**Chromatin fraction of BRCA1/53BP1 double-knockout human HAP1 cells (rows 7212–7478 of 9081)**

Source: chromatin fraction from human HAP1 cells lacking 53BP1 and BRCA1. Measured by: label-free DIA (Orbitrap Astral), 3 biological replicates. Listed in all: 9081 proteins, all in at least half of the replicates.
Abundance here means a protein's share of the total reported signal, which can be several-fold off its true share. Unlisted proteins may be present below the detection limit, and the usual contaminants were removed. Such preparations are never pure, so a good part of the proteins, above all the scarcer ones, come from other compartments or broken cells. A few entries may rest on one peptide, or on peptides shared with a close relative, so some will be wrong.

| rank | symbol | protein | amount (ppm) | seen in | known location |
| --- | --- | --- | --- | --- | --- |
| 7212 | NFAT5 | Nuclear factor of activated T-cells 5 | 2.1 | 3/3 | nucleus and cytoplasm |
| 7213 | IL27RA | Interleukin-27 receptor subunit alpha | 2.1 | 3/3 | membrane |
| 7214 | KBTBD11 | Kelch repeat and BTB domain-containing protein 11 | 2.1 | 3/3 |  |
| 7215 | LSM10 | U7 snRNA-associated Sm-like protein LSm10 | 2.1 | 3/3 | nucleus |
| 7216 | RALGPS2 | Ras-specific guanine nucleotide-releasing factor RalGPS2 | 2.1 | 3/3 | cytoplasm and cell membrane |
| 7217 | CPEB4/CPEB2/CPEB3 | Cytoplasmic polyadenylation element-binding protein 4 | 2.1 | 3/3 | cytoplasm and cell projection |
| 7218 | MYO19 | Unconventional myosin-XIX | 2.1 | 3/3 | mitochondrion and cytoplasm |
| 7219 | CDR2L | Cerebellar degeneration-related protein 2-like | 2.1 | 3/3 |  |
| 7220 | MAFK | Transcription factor MafK | 2.1 | 3/3 | nucleus |
| 7221 | PCDH18 | Protocadherin-18 | 2.1 | 2/3 | cell membrane |
| 7222 | HERC5 | E3 ISG15--protein ligase HERC5 | 2.1 | 3/3 | cytoplasm and perinuclear region |
| 7223 | VPS13D | Intermembrane lipid transfer protein VPS13D | 2.1 | 3/3 |  |
| 7224 | ZNF200 | Zinc finger protein 200 | 2.1 | 2/3 | nucleus |
| 7225 | CCDC32 | Coiled-coil domain-containing protein 32 | 2.1 | 3/3 | membrane and coated pit |
| 7226 | RCCD1 | RCC1 domain-containing protein 1 | 2.1 | 3/3 | chromosome |
| 7227 | CALCOCO1 | Calcium-binding and coiled-coil domain-containing protein 1 | 2.1 | 3/3 | cytoplasm and nucleus |
| 7228 | RNF145 | RING finger protein 145 | 2.1 | 3/3 | endoplasmic reticulum |
| 7229 | TMEM168 | Transmembrane protein 168 | 2.1 | 3/3 | nucleus |
| 7230 | COX17 | Cytochrome c oxidase copper chaperone | 2.1 | 3/3 | mitochondrion and cytoplasm |
| 7231 | GABPB2 | GA-binding protein subunit beta-2 | 2.1 | 3/3 | nucleus |
| 7232 | REXO1 | RNA exonuclease 1 homolog | 2.1 | 3/3 | nucleus |
| 7233 | TEDC1 | Tubulin epsilon and delta complex protein 1 | 2.1 | 3/3 | cell projection and cilium |
| 7234 | TBC1D12 | TBC1 domain family member 12 | 2 | 3/3 | endosome |
| 7235 | TTF1 | Transcription termination factor 1 | 2 | 3/3 | nucleus and nucleolus |
| 7236 | MTHFR | Methylenetetrahydrofolate reductase (NADPH) | 2 | 3/3 |  |
| 7237 | JAK1 | Tyrosine-protein kinase JAK1 | 2 | 3/3 | endomembrane system |
| 7238 | GID4 | Glucose-induced degradation protein 4 homolog | 2 | 3/3 |  |
| 7239 | DOP1B | Protein DOP1B | 2 | 3/3 | early endosome membrane and Golgi |
| 7240 | GCA | Grancalcin | 2 | 3/3 | cytoplasm and cytoplasmic granule membrane |
| 7241 | DEPTOR | DEP domain-containing mTOR-interacting protein | 2 | 3/3 | lysosome |
| 7242 | SLC6A9 | Sodium- and chloride-dependent glycine transporter 1 | 2 | 3/3 | cell membrane |
| 7243 | TANC1 | Protein TANC1 | 2 | 3/3 | postsynaptic density |
| 7244 | NDOR1 | NADPH-dependent diflavin oxidoreductase 1 | 2 | 3/3 | cytoplasm and perinuclear region |
| 7245 | RGP1 | RAB6A-GEF complex partner protein 2 | 2 | 3/3 | cytoplasm and cytosol |
| 7246 | ANKRD26 | Ankyrin repeat domain-containing protein 26 | 2 | 3/3 |  |
| 7247 | NELL1 | Protein kinase C-binding protein NELL1 | 2 | 3/3 | cytoplasm and nucleus |
| 7248 | PLA2G7 | Platelet-activating factor acetylhydrolase | 2 | 3/3 | secreted and extracellular space |
| 7249 | ORC1 | Origin recognition complex subunit 1 | 2 | 3/3 | nucleus |
| 7250 | CASKIN2 | Caskin-2 | 2 | 3/3 | cytoplasm |
| 7251 | PRRT3 | Proline-rich transmembrane protein 3 | 2 | 3/3 | membrane |
| 7252 | NXT2 | NTF2-related export protein 2 | 2 | 3/3 | nucleus and cytoplasm |
| 7253 | ESCO1 | N-acetyltransferase ESCO1 | 2 | 3/3 | nucleus and chromosome |
| 7254 | SFXN2 | Sideroflexin-2 | 2 | 3/3 | mitochondrion |
| 7255 | N4BP2L2 | NEDD4-binding protein 2-like 2 | 2 | 3/3 |  |
| 7256 | ENOX2/ENOX1 | Ecto-NOX disulfide-thiol exchanger 2 | 2 | 3/3 | cell membrane and secreted |
| 7257 | POFUT2 | GDP-fucose protein O-fucosyltransferase 2 | 2 | 3/3 | endoplasmic reticulum and Golgi |
| 7258 | GPATCH3 | G patch domain-containing protein 3 | 2 | 3/3 | nucleus and cytoplasm |
| 7259 | KLHL18 | Kelch-like protein 18 | 2 | 3/3 |  |
| 7260 | FRAS1 | Extracellular matrix organizing protein FRAS1 | 2 | 3/3 | cell membrane |
| 7261 | SLC39A11 | Zinc transporter ZIP11 | 2 | 3/3 | cell membrane and nucleus |
| 7262 | ADA | Adenosine deaminase | 2 | 3/3 | cell membrane and cell junction |
| 7263 | CCDC186 | Coiled-coil domain-containing protein 186 | 2 | 3/3 |  |
| 7264 | ZNF668 | Zinc finger protein 668 | 2 | 3/3 | nucleus |
| 7265 | CTSH | Pro-cathepsin H | 2 | 3/3 | lysosome |
| 7266 | VPS8 | Vacuolar protein sorting-associated protein 8 homolog | 2 | 3/3 | early endosome |
| 7267 | FEZ1 | Fasciculation and elongation protein zeta-1 | 2 | 2/3 | cytoplasm and cytoskeleton |
| 7268 | RAPH1 | Ras-associated and pleckstrin homology domains-containing protein 1 | 2 | 3/3 | cell membrane and cell projection |
| 7269 | REV3L | DNA polymerase zeta catalytic subunit | 2 | 3/3 | nucleus |
| 7270 | ZNF771 | Zinc finger protein 771 | 2 | 2/3 | nucleus |
| 7271 | BCL11B | B-cell lymphoma/leukemia 11B | 2 | 3/3 | nucleus |
| 7272 | TBC1D22B | TBC1 domain family member 22B | 2 | 3/3 |  |
| 7273 | H6PD | GDH/6PGL endoplasmic bifunctional protein | 2 | 3/3 | endoplasmic reticulum |
| 7274 | BBS2 | BBSome complex member BBS2 | 2 | 3/3 | cell projection and cilium membrane |
| 7275 | GALNT10 | Polypeptide N-acetylgalactosaminyltransferase 10 | 2 | 3/3 | Golgi |
| 7276 | AMOTL2 | Angiomotin-like protein 2 | 2 | 3/3 | recycling endosome and cytoplasm |
| 7277 | TMEM63C | Osmosensitive cation channel TMEM63C | 2 | 2/3 | endoplasmic reticulum and cell membrane |
| 7278 | ARNT | Aryl hydrocarbon receptor nuclear translocator | 2 | 3/3 | nucleus |
| 7279 | AKR1C3/AKR1C2/AKR1C1 | Aldo-keto reductase family 1 member C3 | 2 | 3/3 | cytoplasm |
| 7280 | IQSEC1 | IQ motif and SEC7 domain-containing protein 1 | 2 | 3/3 | cytoplasm and nucleus |
| 7281 | TGFBRAP1 | Transforming growth factor-beta receptor-associated protein 1 | 2 | 3/3 | cytoplasm and early endosome |
| 7282 | DLX5/DLX2 | Homeobox protein DLX-5 | 2 | 3/3 | nucleus |
| 7283 | DPF3 | Zinc finger protein DPF3 | 2 | 3/3 | nucleus |
| 7284 | SHROOM3 | Protein Shroom3 | 2 | 3/3 | cell junction and adherens junction |
| 7285 | C9orf40 | Uncharacterized protein C9orf40 | 2 | 3/3 |  |
| 7286 | SIRT2 | NAD-dependent protein deacetylase sirtuin-2 | 2 | 3/3 | nucleus and cytoplasm |
| 7287 | RBFA | Putative ribosome-binding factor A, mitochondrial | 2 | 3/3 | mitochondrion |
| 7288 | ZNF777 | Zinc finger protein 777 | 2 | 3/3 | nucleus |
| 7289 | MADD | MAP kinase-activating death domain protein | 1.9 | 3/3 | cell membrane and cytoplasm |
| 7290 | PPP3CB | Serine/threonine-protein phosphatase 2B catalytic subunit beta isoform | 1.9 | 3/3 | cytoplasm |
| 7291 | SDC4 | Syndecan-4 | 1.9 | 3/3 | membrane and secreted |
| 7292 | KATNBL1 | KATNB1-like protein 1 | 1.9 | 3/3 | nucleus and cytoplasm |
| 7293 | IKBKB | Inhibitor of nuclear factor kappa-B kinase subunit beta | 1.9 | 3/3 | cytoplasm and nucleus |
| 7294 | CBX4 | E3 SUMO-protein ligase CBX4 | 1.9 | 3/3 | nucleus |
| 7295 | THTPA | Thiamine-triphosphatase | 1.9 | 3/3 | cytoplasm |
| 7296 | PRELID3B | PRELI domain containing protein 3B | 1.9 | 3/3 |  |
| 7297 | RAB6C | Ras-related protein Rab-6C | 1.9 | 3/3 | nucleus and cytoplasm |
| 7298 | PPP1R16A | Protein phosphatase 1 regulatory subunit 16A | 1.9 | 3/3 | cell membrane |
| 7299 | IPPK | Inositol-pentakisphosphate 2-kinase | 1.9 | 3/3 | cytoplasm and nucleus |
| 7300 | ADAP1 | Arf-GAP with dual PH domain-containing protein 1 | 1.9 | 3/3 | nucleus and cytoplasm |
| 7301 | SESTD1 | SEC14 domain and spectrin repeat-containing protein 1 | 1.9 | 3/3 |  |
| 7302 | PPDPF | Pancreatic progenitor cell differentiation and proliferation factor | 1.9 | 3/3 |  |
| 7303 | PAFAH2 | Platelet-activating factor acetylhydrolase 2, cytoplasmic | 1.9 | 3/3 | cytoplasm and membrane |
| 7304 | ASTE1 | Single-strand DNA endonuclease ASTE1 | 1.9 | 3/3 |  |
| 7305 | FBXL19 | F-box/LRR-repeat protein 19 | 1.9 | 3/3 | cytoplasm and nucleus |
| 7306 | ITFG2 | KICSTOR complex protein ITFG2 | 1.9 | 3/3 | lysosome |
| 7307 | AIRIM | AFG2-interacting ribosome maturation factor | 1.9 | 3/3 | nucleus and cytoplasm |
| 7308 | HOXC8/HOXB8 | Homeobox protein Hox-C8 | 1.9 | 3/3 | nucleus |
| 7309 | RADIL | Ras-associating and dilute domain-containing protein | 1.9 | 3/3 |  |
| 7310 | TMEM18 | Transmembrane protein 18 | 1.9 | 3/3 | cytoplasm and nucleus |
| 7311 | DENND2B | DENN domain-containing protein 2B | 1.9 | 3/3 | cytoplasm and cell cortex |
| 7312 | SHQ1 | Protein SHQ1 homolog | 1.9 | 3/3 | cytoplasm and cytosol |
| 7313 | SHKBP1 | SH3KBP1-binding protein 1 | 1.9 | 3/3 | lysosome |
| 7314 | KREMEN1 | Kremen protein 1 | 1.9 | 3/3 | cell membrane |
| 7315 | C1orf50 | Uncharacterized protein C1orf50 | 1.9 | 3/3 |  |
| 7316 | SUV39H2 | Histone-lysine N-methyltransferase SUV39H2 | 1.9 | 3/3 | nucleus and chromosome |
| 7317 | GAB2 | GRB2-associated-binding protein 2 | 1.9 | 3/3 | cytoplasm and cell membrane |
| 7318 | ASL | Argininosuccinate lyase | 1.9 | 3/3 |  |
| 7319 | ZNF48 | Zinc finger protein 48 | 1.9 | 3/3 | nucleus |
| 7320 | GPAM | Glycerol-3-phosphate acyltransferase 1, mitochondrial | 1.9 | 3/3 | mitochondrion |
| 7321 | ARL6 | ADP-ribosylation factor-like protein 6 | 1.9 | 3/3 | cell projection and cilium membrane |
| 7322 | CROT | Peroxisomal carnitine O-octanoyltransferase | 1.9 | 3/3 | peroxisome |
| 7323 | TUBGCP6 | Gamma-tubulin complex component 6 | 1.9 | 3/3 | cytoplasm and cytoskeleton |
| 7324 | CCM2 | Cerebral cavernous malformations 2 protein | 1.9 | 3/3 | cytoplasm |
| 7325 | PET100 | Protein PET100 homolog, mitochondrial | 1.9 | 3/3 | membrane and mitochondrion |
| 7326 | GLRX2 | Glutaredoxin-2, mitochondrial | 1.9 | 3/3 | mitochondrion and nucleus |
| 7327 | TGFB1I1 | Transforming growth factor beta-1-induced transcript 1 protein | 1.9 | 3/3 | cell junction and focal adhesion |
| 7328 | Mgu | Uroporphyrinogen-III synthase | 1.9 | 3/3 | cytoplasm and cytosol |
| 7329 | DBP | D site-binding protein | 1.9 | 3/3 | nucleus |
| 7330 | TRIM47 | E3 ubiquitin-protein ligase TRIM47 | 1.9 | 3/3 | cytoplasm and nucleus |
| 7331 | TMEM120A | Transmembrane protein 120A | 1.9 | 3/3 | cell membrane and nucleus |
| 7332 | CLN8 | Protein CLN8 | 1.9 | 3/3 | endoplasmic reticulum |
| 7333 | RFWD3 | E3 ubiquitin-protein ligase RFWD3 | 1.9 | 3/3 | nucleus and pml body |
| 7334 | GKAP1 | G kinase-anchoring protein 1 | 1.9 | 3/3 | Golgi |
| 7335 | ARVCF | Splicing regulator ARVCF | 1.9 | 3/3 | cell junction and adherens junction |
| 7336 | SPTB | Spectrin beta chain, erythrocytic | 1.9 | 3/3 | cytoplasm and cytoskeleton |
| 7337 | SDHAF2 | Succinate dehydrogenase assembly factor 2, mitochondrial | 1.9 | 3/3 | mitochondrion |
| 7338 | ARMC9 | LisH domain-containing protein ARMC9 | 1.9 | 3/3 | cytoplasm and cytoskeleton |
| 7339 | PYCARD | Apoptosis-associated speck-like protein containing a CARD | 1.9 | 3/3 | cytoplasm and inflammasome |
| 7340 | RPL26L1 | Ribosomal protein uL24-like | 1.9 | 2/3 |  |
| 7341 | STARD10 | START domain-containing protein 10 | 1.9 | 3/3 | cell projection and cilium |
| 7342 | PYROXD1 | Pyridine nucleotide-disulfide oxidoreductase domain-containing protein 1 | 1.9 | 3/3 | nucleus and cytoplasm |
| 7343 | CPNE2 | Copine-2 | 1.9 | 3/3 | cytoplasm and nucleus |
| 7344 | HELZ2 | 3'-5' exoribonuclease HELZ2 | 1.9 | 3/3 | cytoplasm |
| 7345 | ATP10A | Phospholipid-transporting ATPase VA | 1.9 | 2/3 | cell membrane and endoplasmic reticulum |
| 7346 | TPCN1 | Two pore channel protein 1 | 1.9 | 3/3 | lysosome and endosome membrane |
| 7347 | ZNF654 | Zinc finger protein 654 | 1.9 | 3/3 | nucleus |
| 7348 | FZD6 | Frizzled-6 | 1.9 | 3/3 | membrane and cell membrane |
| 7349 | MTMR8 | Phosphatidylinositol-3,5-bisphosphate 3-phosphatase MTMR8 | 1.9 | 3/3 | nucleus |
| 7350 | KRTCAP2 | Dolichyl-diphosphooligosaccharide--protein glycosyltransferase subunit KCP2 | 1.9 | 3/3 | endoplasmic reticulum |
| 7351 | OLIG2 | Oligodendrocyte transcription factor 2 | 1.9 | 3/3 | nucleus and cytoplasm |
| 7352 | ALKBH8 | tRNA (carboxymethyluridine(34)-5-O)-methyltransferase ALKBH8 | 1.9 | 3/3 | cytoplasm and nucleus |
| 7353 | WWP1 | NEDD4-like E3 ubiquitin-protein ligase WWP1 | 1.9 | 3/3 | cytoplasm and cell membrane |
| 7354 | PRR14 | Proline-rich protein 14 | 1.9 | 3/3 | chromosome and nucleus |
| 7355 | LYSMD3 | LysM and putative peptidoglycan-binding domain-containing protein 3 | 1.9 | 3/3 | cell membrane and Golgi |
| 7356 | TNKS/TNKS2 | Poly [ADP-ribose] polymerase tankyrase-1 | 1.9 | 3/3 | cytoplasm and Golgi |
| 7357 | TMEM63A | Mechanosensitive cation channel TMEM63A | 1.9 | 3/3 | lysosome and early endosome membrane |
| 7358 | TADA2A | Transcriptional adapter 2-alpha | 1.9 | 3/3 | nucleus and chromosome |
| 7359 | CLEC16A | Protein CLEC16A | 1.9 | 3/3 | endosome membrane and lysosome |
| 7360 | HOXC10 | Homeobox protein Hox-C10 | 1.9 | 3/3 | nucleus |
| 7361 | ATF7IP2 | Activating transcription factor 7-interacting protein 2 | 1.9 | 2/3 | nucleus |
| 7362 | ANKRD52 | Serine/threonine-protein phosphatase 6 regulatory ankyrin repeat subunit C | 1.9 | 3/3 |  |
| 7363 | STON2 | Stonin-2 | 1.8 | 3/3 | cytoplasm and membrane |
| 7364 | CCDC61 | Centrosomal protein CCDC61 | 1.8 | 3/3 | cytoplasm and cytoskeleton |
| 7365 | ZBTB14 | Zinc finger and BTB domain-containing protein 14 | 1.8 | 2/3 | nucleus |
| 7366 | PHLDB1 | Pleckstrin homology-like domain family B member 1 | 1.8 | 3/3 |  |
| 7367 | ACVR1B | Activin receptor type-1B | 1.8 | 3/3 | cell membrane |
| 7368 | ASNSD1 | Asparagine synthetase domain-containing protein 1 | 1.8 | 3/3 |  |
| 7369 | KIAA1191 | Putative monooxygenase p33MONOX | 1.8 | 3/3 | cytoplasm |
| 7370 | GRAMD4 | GRAM domain-containing protein 4 | 1.8 | 3/3 | mitochondrion and endoplasmic reticulum |
| 7371 | PANK1 | Pantothenate kinase 1 | 1.8 | 3/3 | cytoplasm and nucleus |
| 7372 | OCC1 | Overexpressed in colon carcinoma 1 protein | 1.8 | 3/3 |  |
| 7373 | ZNF385A | Zinc finger protein 385A | 1.8 | 3/3 | cytoplasm and nucleus |
| 7374 | NCBP2AS2 | Protein NCBP2AS2 | 1.8 | 3/3 |  |
| 7375 | FAM118A | Protein FAM118A | 1.8 | 3/3 | membrane |
| 7376 | PPP2R3A/PPP2R3B | Serine/threonine-protein phosphatase 2A regulatory subunit B'' subunit alpha | 1.8 | 3/3 |  |
| 7377 | GMPR | GMP reductase 1 | 1.8 | 3/3 |  |
| 7378 | BCL7B | B-cell CLL/lymphoma 7 protein family member B | 1.8 | 3/3 |  |
| 7379 | PHAF1 | Phagosome assembly factor 1 | 1.8 | 3/3 | cytoplasm and preautophagosomal structure |
| 7380 | CEBPA | CCAAT/enhancer-binding protein alpha | 1.8 | 3/3 | nucleus and nucleolus |
| 7381 | RPGR | X-linked retinitis pigmentosa GTPase regulator | 1.8 | 3/3 | cytoplasm and cytoskeleton |
| 7382 | BLZF1 | Golgin-45 | 1.8 | 3/3 | Golgi and nucleus |
| 7383 | RFXANK | DNA-binding protein RFXANK | 1.8 | 3/3 | cytoplasm and nucleus |
| 7384 | IL10RB | Interleukin-10 receptor subunit beta | 1.8 | 3/3 | membrane |
| 7385 | EVL | Ena/VASP-like protein | 1.8 | 3/3 | cytoplasm and cytoskeleton |
| 7386 | ROGDI | Protein rogdi homolog | 1.8 | 2/3 | nucleus and presynapse |
| 7387 | C1orf198 | Uncharacterized protein C1orf198 | 1.8 | 3/3 | cytoplasm |
| 7388 | FIZ1 | Flt3-interacting zinc finger protein 1 | 1.8 | 3/3 | cytoplasm and nucleus |
| 7389 | SLC16A2 | Monocarboxylate transporter 8 | 1.8 | 3/3 | cell membrane and apical cell membrane |
| 7390 | ABL2 | Tyrosine-protein kinase ABL2 | 1.8 | 3/3 | cytoplasm and cytoskeleton |
| 7391 | TNIP1 | TNFAIP3-interacting protein 1 | 1.8 | 3/3 | cytoplasm and nucleus |
| 7392 | GFPT2 | Glutamine--fructose-6-phosphate aminotransferase [isomerizing] 2 | 1.8 | 3/3 |  |
| 7393 | COQ10B | Coenzyme Q-binding protein COQ10 homolog B, mitochondrial | 1.8 | 3/3 | mitochondrion |
| 7394 | CYTH3 | Cytohesin-3 | 1.8 | 2/3 | cytoplasm and cytosol |
| 7395 | DNAJC30 | DnaJ homolog subfamily C member 30, mitochondrial | 1.8 | 3/3 | mitochondrion |
| 7396 | TARS3 | Threonine--tRNA ligase 2, cytoplasmic | 1.8 | 3/3 | cytoplasm and nucleus |
| 7397 | SDHAF3 | Succinate dehydrogenase assembly factor 3, mitochondrial | 1.8 | 3/3 | mitochondrion |
| 7398 | PHLPP1 | PH domain leucine-rich repeat-containing protein phosphatase 1 | 1.8 | 3/3 | cytoplasm and membrane |
| 7399 | BIRC2/BIRC3 | Baculoviral IAP repeat-containing protein 2 | 1.8 | 3/3 | cytoplasm and nucleus |
| 7400 | LYRM2 | LYR motif-containing protein 2 | 1.8 | 2/3 | mitochondrion |
| 7401 | AUTS2 | Autism susceptibility gene 2 protein | 1.8 | 3/3 | nucleus and cytoplasm |
| 7402 | NR2F2/NR2F1 | COUP transcription factor 2 | 1.8 | 3/3 | nucleus |
| 7403 | TCEA2 | Transcription elongation factor A protein 2 | 1.8 | 3/3 | nucleus |
| 7404 | SLC4A11 | Solute carrier family 4 member 11 | 1.8 | 3/3 | cell membrane and basolateral cell membrane |
| 7405 | NAA38 | N-alpha-acetyltransferase 38, NatC auxiliary subunit | 1.8 | 3/3 | cytoplasm and nucleus |
| 7406 | CCPG1 | Cell cycle progression protein 1 | 1.8 | 3/3 | cytoplasmic granule membrane |
| 7407 | ITGA1 | Integrin alpha-1 | 1.8 | 3/3 | membrane |
| 7408 | UPP1 | Uridine phosphorylase 1 | 1.8 | 3/3 |  |
| 7409 | PIGX | GPI alpha-1,4-mannosyltransferase I, stabilizing subunit | 1.8 | 3/3 | endoplasmic reticulum |
| 7410 | MTMR4 | Phosphatidylinositol-3,5-bisphosphate 3-phosphatase MTMR4 | 1.8 | 3/3 | early endosome membrane and recycling endosome membrane |
| 7411 | SNX30 | Sorting nexin-30 | 1.8 | 3/3 | early endosome membrane |
| 7412 | POMP | Proteasome maturation protein | 1.8 | 3/3 | cytoplasm and cytosol |
| 7413 | VGLL4 | Transcription cofactor vestigial-like protein 4 | 1.8 | 3/3 | nucleus |
| 7414 | IFT52 | Intraflagellar transport protein 52 homolog | 1.8 | 3/3 | cell projection and cilium |
| 7415 | CPEB2/CPEB3 | Cytoplasmic polyadenylation element-binding protein 2 | 1.8 | 3/3 | cytoplasm |
| 7416 | TM7SF3 | Transmembrane 7 superfamily member 3 | 1.8 | 3/3 | cell membrane |
| 7417 | MDP1 | Magnesium-dependent phosphatase 1 | 1.8 | 3/3 |  |
| 7418 | CMTR2 | Cap-specific mRNA (nucleoside-2'-O-)-methyltransferase 2 | 1.8 | 3/3 | nucleus and cytoplasm |
| 7419 | ANAPC15 | Anaphase-promoting complex subunit 15 | 1.8 | 3/3 |  |
| 7420 | ECM1 | Extracellular matrix protein 1 | 1.8 | 3/3 | secreted and extracellular space |
| 7421 | RNF4 | E3 ubiquitin-protein ligase RNF4 | 1.8 | 2/3 | cytoplasm and nucleus |
| 7422 | RMDN2 | Regulator of microtubule dynamics protein 2 | 1.8 | 3/3 | membrane and cytoplasm |
| 7423 | POLQ | DNA polymerase theta | 1.8 | 3/3 | nucleus and chromosome |
| 7424 | BCL2L2 | Bcl-2-like protein 2 | 1.8 | 3/3 | mitochondrion |
| 7425 | ZBTB43 | Zinc finger and BTB domain-containing protein 43 | 1.8 | 3/3 | nucleus |
| 7426 | MSL3 | MSL complex subunit 3 | 1.8 | 3/3 | nucleus |
| 7427 | KISS1R | KiSS-1 receptor | 1.7 | 3/3 | cell membrane |
| 7428 | CARMIL2 | Capping protein, Arp2/3 and myosin-I linker protein 2 | 1.7 | 3/3 | cytoplasm and cytoskeleton |
| 7429 | FXYD6 | FXYD domain-containing ion transport regulator 6 | 1.7 | 3/3 | cell membrane |
| 7430 | SERPING1 | Plasma protease C1 inhibitor | 1.7 | 2/3 | secreted |
| 7431 | PWWP3A | PWWP domain-containing DNA repair factor 3A | 1.7 | 3/3 | nucleus |
| 7432 | SPAG1 | Sperm-associated antigen 1 | 1.7 | 3/3 | cytoplasm and dynein axonemal particle |
| 7433 | USP27X | Ubiquitin carboxyl-terminal hydrolase 27 | 1.7 | 3/3 | cytoplasm and cytosol |
| 7434 | GLI2 | Zinc finger protein GLI2 | 1.7 | 3/3 | nucleus and cytoplasm |
| 7435 | MGARP | Protein MGARP | 1.7 | 3/3 | mitochondrion |
| 7436 | PODXL2 | Podocalyxin-like protein 2 | 1.7 | 3/3 | membrane |
| 7437 | ATOX1 | Copper transport protein ATOX1 | 1.7 | 3/3 |  |
| 7438 | NQO2 | Ribosyldihydronicotinamide dehydrogenase [quinone] | 1.7 | 3/3 | cytoplasm |
| 7439 | PLEKHA1 | Pleckstrin homology domain-containing family A member 1 | 1.7 | 3/3 | cytoplasm and cell membrane |
| 7440 | DAAM1 | Disheveled-associated activator of morphogenesis 1 | 1.7 | 3/3 | cytoplasm and cytoskeleton |
| 7441 | F8A1 | 40-kDa huntingtin-associated protein | 1.7 | 3/3 | cytoplasm and nucleus |
| 7442 | ABHD18 | Protein ABHD18 | 1.7 | 3/3 | secreted |
| 7443 | ABHD4 | (Lyso)-N-acylphosphatidylethanolamine lipase | 1.7 | 3/3 |  |
| 7444 | PLEKHB2 | Pleckstrin homology domain-containing family B member 2 | 1.7 | 2/3 | recycling endosome membrane |
| 7445 | CLK4 | Dual specificity protein kinase CLK4 | 1.7 | 3/3 | nucleus |
| 7446 | ZFTA | Zinc finger translocation-associated protein | 1.7 | 3/3 |  |
| 7447 | SLC26A11 | Sodium-independent sulfate anion transporter | 1.7 | 3/3 | cell membrane and lysosome |
| 7448 | ABHD14A | Protein ABHD14A | 1.7 | 3/3 | cytoplasm and membrane |
| 7449 | DOCK5 | Dedicator of cytokinesis protein 5 | 1.7 | 3/3 | cytoplasm and cell membrane |
| 7450 | MEX3B | RNA-binding protein MEX3B | 1.7 | 3/3 | nucleus and cytoplasm |
| 7451 | CDKN2AIPNL | CDKN2AIP N-terminal-like protein | 1.7 | 3/3 |  |
| 7452 | KIAA1586 | E3 SUMO-protein ligase KIAA1586 | 1.7 | 3/3 |  |
| 7453 | CAPN15 | Calpain-15 | 1.7 | 3/3 |  |
| 7454 | CORO2B | Coronin-2B | 1.7 | 3/3 | cytoplasm and cytoskeleton |
| 7455 | ZBTB21 | Zinc finger and BTB domain-containing protein 21 | 1.7 | 3/3 | nucleus |
| 7456 | NUMBL | Numb-like protein | 1.7 | 3/3 | cytoplasm |
| 7457 | ASPHD2 | Aspartate beta-hydroxylase domain-containing protein 2 | 1.7 | 3/3 | membrane |
| 7458 | DDHD1 | Phospholipase DDHD1 | 1.7 | 3/3 | cytoplasm |
| 7459 | SEC14L2 | SEC14-like protein 2 | 1.7 | 2/3 | cytoplasm and nucleus |
| 7460 | GPATCH2 | G patch domain-containing protein 2 | 1.7 | 3/3 | nucleus and nucleolus |
| 7461 | UBXN2A | UBX domain-containing protein 2A | 1.7 | 3/3 | Golgi and endoplasmic reticulum |
| 7462 | SLC35D1 | Nucleotide sugar transporter SLC35D1 | 1.7 | 3/3 | endoplasmic reticulum |
| 7463 | HUS1 | Checkpoint protein HUS1 | 1.7 | 3/3 | nucleus and cytoplasm |
| 7464 | MKS1 | Tectonic-like complex member MKS1 | 1.7 | 2/3 | cytoplasm and cytoskeleton |
| 7465 | TNFAIP1 | BTB/POZ domain-containing adapter for CUL3-mediated RhoA degradation protein 2 | 1.7 | 3/3 | cytoplasm and nucleus |
| 7466 | PIGH | Phosphatidylinositol N-acetylglucosaminyltransferase subunit H | 1.7 | 3/3 | cytoplasm |
| 7467 | TIFA | TRAF-interacting protein with FHA domain-containing protein A | 1.7 | 2/3 | cytoplasm |
| 7468 | OSBPL2 | Oxysterol-binding protein-related protein 2 | 1.7 | 3/3 | cytoplasm and cytosol |
| 7469 | FBXL2 | F-box/LRR-repeat protein 2 | 1.7 | 3/3 | membrane |
| 7470 | GIGYF1 | GRB10-interacting GYF protein 1 | 1.7 | 3/3 |  |
| 7471 | SSBP2 | Single-stranded DNA-binding protein 2 | 1.7 | 3/3 | nucleus |
| 7472 | EPB41L4B | Band 4.1-like protein 4B | 1.7 | 3/3 | cytoplasm and cell junction |
| 7473 | CINP | Cyclin-dependent kinase 2-interacting protein | 1.7 | 3/3 | nucleus |
| 7474 | CASZ1 | Zinc finger protein castor homolog 1 | 1.7 | 3/3 | nucleus |
| 7475 | ING4 | Inhibitor of growth protein 4 | 1.7 | 3/3 | nucleus |
| 7476 | IFT70A | Intraflagellar transport protein 70A | 1.7 | 2/3 | cell projection and cilium |
| 7477 | ETV6 | Transcription factor ETV6 | 1.7 | 3/3 | nucleus |
| 7478 | TNS1 | Tensin-1 | 1.7 | 2/3 | cell surface and cell junction |